Title: Felis catus FLNC Filamin C [A0A2I2UDN6]

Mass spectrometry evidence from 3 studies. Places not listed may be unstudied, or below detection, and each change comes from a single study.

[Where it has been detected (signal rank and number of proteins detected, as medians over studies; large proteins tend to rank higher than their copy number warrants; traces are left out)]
skeletal muscle [no. 92 of 2100 (1 study)]
heart [no. 110 of 530 (1 study)]
oocytes [no. 1500 of 3200 (1 study)]